# Homo sapiens PXMP4 – Peroxisomal membrane protein 4

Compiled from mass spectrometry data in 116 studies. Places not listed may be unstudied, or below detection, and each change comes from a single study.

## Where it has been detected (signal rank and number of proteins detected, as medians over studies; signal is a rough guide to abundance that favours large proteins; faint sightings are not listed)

KM12L4a cells: rank 1900 of 5600 (1 study)
T47D cells: rank 2200 of 6400 (2 studies, 2000 to 2400)
rectal cancer: rank 1900 of 4000 (1 study)
mammary xenograft tumor (Homo sapiens with Mus musculus): rank 2900 of 8300 (1 study)
22Rv1 cells: rank 2700 of 6700 (3 studies, 1900 to 2900)
MDA-MB-415 cells: rank 2100 of 4000 (1 study)
jejunal enterocytes: rank 2600 of 6200 (1 study)
LGG275 astrocytoma cells: rank 2500 of 5300 (1 study)
BT-20 cells: rank 2700 of 6000 (2 studies, 1400 to 4000)
CD4+ T cells: rank 3000 of 7700 (1 study)
Caco-2 cells: rank 2500 of 4900 (4 studies, 1600 to 3500)
MCF-7 cells: rank 3100 of 7400 (7 studies, 1500 to 4200)
skin organoid epidermis: rank 3000 of 7100 (1 study)
breast tumor: rank 3000 of 6700 (1 study)
Ishikawa cells: rank 3000 of 6800 (1 study)
SW1990 cells: rank 3100 of 7000 (1 study)
hepatocytes: rank 2600 of 4800 (4 studies, 2000 to 2800)
N/TERT-1 keratinocytes: rank 3500 of 6900 (1 study)
Huh7 cells (Homo sapiens with Severe acute respiratory syndrome coronavirus 2): rank 3800 of 7600 (1 study)
liver: rank 3100 of 5100 (7 studies, 2500 to 3800)
SK-N-BE(2) cells: rank 3800 of 7600 (1 study)
MelJuSo cells: rank 3600 of 6700 (1 study)
HT-29 cells: rank 4300 of 9100 (3 studies, 1700 to 5100)
Calu-3 cells (Homo sapiens with Severe acute respiratory syndrome coronavirus 2): rank 3900 of 7400 (4 studies, 2100 to 4900)
CD8+ CAR-T cells: rank 3600 of 6400 (1 study)
Huh7 cells (Homo sapiens with MERS coronavirus): rank 3800 of 6900 (1 study)
Huh7 cells: rank 4000 of 7400 (5 studies, 2400 to 6500)
mesangial cells: rank 3900 of 6800 (1 study)
Caco-2 cells (Homo sapiens with Severe acute respiratory syndrome coronavirus 2): rank 3400 of 5200 (3 studies, 2900 to 3500)
liver spheroids: rank 3700 of 5900 (1 study)
Huh7 cells (Homo sapiens with SARS coronavirus): rank 3900 of 6500 (1 study)
cervical squamous cell carcinoma cells: rank 3900 of 6300 (1 study)
Calu-3 cells: rank 4200 of 7400 (2 studies, 3500 to 5000)
prostate cancer organoids: rank 4200 of 7100 (1 study)
MV4-11 cells: rank 4500 of 8100 (2 studies, 4300 to 4700)
colon goblet cells: rank 4100 of 6800 (1 study)
jejunal mucosa: rank 4000 of 6400 (1 study)
valve interstitial cells: rank 4500 of 7600 (1 study)
A549 cells (Homo sapiens with Influenza A virus): rank 4800 of 8600 (1 study)
jejunal enteroids: rank 4300 of 6700 (1 study)
adrenal gland: rank 4300 of 6900 (2 studies, 3900 to 4800)
melanoma: rank 4500 of 7300 (1 study)
fibroblasts: rank 4600 of 7600 (1 study)
BT-549 cells: rank 4500 of 7000 (1 study)
NCI-H1568 cells: rank 4600 of 7200 (1 study)
HAP1 cells: rank 4600 of 7100 (3 studies, 4300 to 4800)
MCF7 and T47D cells: rank 4800 of 7400 (1 study)
HEK293 cells: rank 5000 of 8000 (2 studies, 4700 to 5400)
SW1463 cells: rank 5300 of 8600 (1 study)
WM239A cells: rank 5000 of 7200 (1 study)
SNU-C5 cells: rank 5300 of 8000 (1 study)
lung: rank 5600 of 8800 (3 studies, 1900 to 5700)
SNU-C5 cells (Homo sapiens with Escherichia coli): rank 5800 of 9100 (1 study)
MDA-MB-231 cells: rank 5500 of 8200 (2 studies, 4500 to 6500)
COR-L24 cells: rank 5700 of 8500 (1 study)
HT-1080 cells: rank 6100 of 8900 (1 study)
prostate cancer cells: rank 6500 of 9600 (1 study)
NCI-H660 cells: rank 6600 of 9500 (1 study)
Merkel cell carcinoma xenograft tumor (Homo sapiens with Mus musculus): rank 7100 of 11000 (1 study)

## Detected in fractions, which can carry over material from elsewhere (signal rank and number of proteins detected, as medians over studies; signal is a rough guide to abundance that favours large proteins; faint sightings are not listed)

foreskin fibroblasts, cytoplasm: rank 960 of 5900 (1 study)
SK-BR-3 cells, membranes: rank 630 of 2500 (1 study)

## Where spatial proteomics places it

mitochondrion (UniProt gives peroxisome): MRC-5 cells, fibroblasts
peroxisome: Flp-In 293 cells, U2OS cells

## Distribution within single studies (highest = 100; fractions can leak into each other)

pleura cancer cell lines 100, breast cancer cell lines 94, liver cancer cell lines 79, urinary tract cancer cells 78, down to prostate cancer cell lines 28
SK-BR-3 cells 100, LCC2 cells 61, MCF7 cells 33, BT-549 cells 33, down to HCC1187 cells 24
HCC1419 cells 100, T47D cells 79, BT-20 cells 39, HCC1143 cells 38, down to CAL-51 cells 25
SW1990 cells 100, AsPC-1 cells 28, PANC-1 cells 2
fractions of MDA-MB-231 cells: motile vesicles 100, blebbisomes 39, large extracellular vesicles 30

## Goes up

doxycycline-induced EWSR1-FLI1 knockdown vs untreated — human EW-7 Ewing sarcoma cells with doxycycline-inducible EWSR1-FLI1 shRNA — 4.3x (n=3)
25 µM mitragynine (24 h) vs DMSO vehicle — human HT-29 colorectal adenocarcinoma cells — 1.8x (n=5)
50 µM mitragynine (24 h) vs DMSO vehicle — human HT-29 colorectal adenocarcinoma cells — 2.8x (n=5)
day 7 of neuronal induction vs undifferentiated iPSCs — human iPSC-derived cells carrying doxycycline-inducible NGN2, cultured feeder-free — 2.1x (n=3)
day 14 of neuronal induction vs undifferentiated iPSCs — human iPSC-derived cells carrying doxycycline-inducible NGN2, cultured feeder-free — 1.8x (n=3)
apical-out suspension culture vs Matrigel culture, both in differentiation medium for 6 days — human jejunal enteroids derived from adult stem cells — 1.7x (n=4)
LIN28A overexpression vs empty vector — human K562 cells stably transduced with a lentiviral vector — 1.4x (n=3)
hepatocellular carcinoma tumor vs adjacent non-tumor tissue — liver tissue from patients with hepatocellular carcinoma — 1.6x (n=124)
hepatocellular carcinoma vs intrahepatic cholangiocarcinoma on normal liver — fresh-frozen tumour tissue from patients with liver or bile duct cancers — 11x (n=6)
hepatocellular carcinoma tumor vs adjacent non-tumorous liver — immune cell-depleted cell pellets (tumor, hepatocyte and stromal cells) from liver tissue of patients with hepatocellular carcinoma — 2.3x (n=29)
CL1-5 cell line vs CL1-0 cell line — membrane proteins from human lung adenocarcinoma cell lines — 2.1x (n=3)
tamoxifen-resistant (TAMR) vs parental, both serum-starved and unstimulated — human MCF7 breast cancer cells — 2.3x (n=3)
long-term estrogen-deprived (LTED) cells in their own estrogen-free medium vs parental cells in normal medium — human MCF7 breast cancer cells — 2.1x (n=3)
tamoxifen-resistant (TAMR) cells with 4-hydroxytamoxifen vs parental cells in normal medium — human MCF7 breast cancer cells — 4.2x (n=3)
long-term estrogen deprivation vs parental regular medium — human MCF7 breast cancer cells — 1.8x (n=3)
CD44 siRNA knockdown vs control — human MDA-MB-231 breast cancer cells — 1.3x (n=3)
100 nM crenolanib vs DMSO control — human MOLM-14 acute myeloid leukemia cells — 1.4x (n=3)
ALKAL2 with lorlatinib vs ALKAL2 alone, 24 h — human NB1 neuroblastoma cells — 1.5x (n=2)
EZH2 inhibitor vs DMSO — human OCI-Ly18 diffuse large B cell lymphoma cells — 1.6x (n=4)
DOT1L inhibitor plus EZH2 inhibitor vs DMSO — human OCI-Ly18 diffuse large B cell lymphoma cells — 1.7x (n=4)
RMC-7977 (168 h) vs DMSO — human PANC-1 pancreatic cancer cells — 2.5x (n=3)
CTCF degradation by IAA (48 h) vs untreated — human SEM B-cell acute lymphoblastic leukemia cells carrying an auxin-inducible degron on CTCF — 1.6x (n=3)
hypoxia vs normoxia, both at pH 7.4 — human SW1222 colorectal cancer cells — 1.6x (n=3)
chemotherapy vs DMSO — human SW620 colorectal adenocarcinoma cells expressing HLA-A*03:01 — 2x (n=3)
1 nM R1881 for 28 h vs DMSO — human VCaP prostate cancer cells after 2 days in hormone-deprived medium — 1.5x (n=3)

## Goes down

orthochromatic stage vs polychromatophilic stage — FACS-sorted erythroid cells from in vitro differentiation of human CD34+ hematopoietic stem and progenitor cells — 2x (n=4)
hypoxia (1% O2, 1 week) vs normoxia (21% O2) — human HEK293 wild-type cells — 1.8x (n=3)
replicative senescent vs proliferative — NP-40-soluble fraction of human IMR90 lung fibroblasts — 1.6x (n=4)
iPSC 201B7 vs parental dermal fibroblasts — human induced pluripotent stem cells 201B7 vs human dermal fibroblasts HDF1388 in culture — 3x (n=3)
lung tumor vs normal tumor-adjacent tissue — lung tissue of non-small cell lung cancer patients — 2.5x (n=25)
doxycycline-induced CDS2 knockout vs DMSO vehicle — human OMM2.5 uveal melanoma cells expressing Cas9 with a doxycycline-inducible CDS2 sgRNA — 1.9x (n=3)
PC3 prostate cancer cells vs benign RWPE-1 cells, both in MEM — human PC3 prostate cancer cells vs human RWPE-1 benign prostate epithelial cells — quantified only in RWPE-1 MEM (n=3)
JNJ-64619178 plus indisulam (96 h) vs DMSO — human PSN1 pancreatic cancer cells — 1.6x (n=8)
10 µM TBBPA vs DMSO (8 days) — in vitro differentiated human SGBS adipocytes — 5x (n=4)
10 µM TCBPA vs DMSO (8 days) — in vitro differentiated human SGBS adipocytes — 2.9x (n=4)
differentiation for 10 days vs undifferentiated, wild type — human SH-SY5Y neuroblastoma cells — 1.7x (n=3)
lapatinib plus human serum vs lapatinib alone — human SK-BR-3 breast cancer cells — 1.5x (n=2)
temozolomide for 6 days vs untreated — human U251 glioblastoma cells under continuous temozolomide treatment — 2.1x (n=5)

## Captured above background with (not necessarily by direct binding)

MFN2 pull-down vs IgG control pull-down, in wild-type cells — anti-MFN2 immunoprecipitations from human MShef11 embryonic stem cells vs anti-IgG control immunoprecipitations from human MShef11 embryonic stem cells — quantified only in WT MFN2 IP (n=3)

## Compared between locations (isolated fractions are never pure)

CD44-negative GLAST-negative oligodendrocyte-like cells vs CD44-positive GLAST-positive astrocyte-like cells — sorted cells of the IDH1-mutant astrocytoma-derived line LGG275 after growth factor withdrawal — 3.3x lower (n=3)
liver sinusoidal endothelial cells vs hepatocytes — Homo sapiens — 23x lower (n=3)
blood vessels vs alveoli — laser-microdissected formalin-fixed paraffin-embedded lung sections from people with idiopathic pulmonary fibrosis — 33x lower (n=3)
MoVes vs small EVs — extracellular vesicles from human MDA-MB-231 breast cancer cells — quantified only in MoVes (n=3)